Title: Macaca fascicularis RAB1A – RAB1A, member RAS oncogene family

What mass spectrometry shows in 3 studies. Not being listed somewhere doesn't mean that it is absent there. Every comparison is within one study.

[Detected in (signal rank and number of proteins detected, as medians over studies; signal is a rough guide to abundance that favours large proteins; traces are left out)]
* liver [#270 of 4300 (1 study)]
* cerebral cortex [#310 of 5300 (1 study)]
* spinal cord [#310 of 5200 (1 study)]

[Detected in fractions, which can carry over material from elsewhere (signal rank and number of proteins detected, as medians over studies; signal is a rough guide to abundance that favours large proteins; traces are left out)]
* cerebral cortex, synaptosomes [#990 of 7900 (1 study)]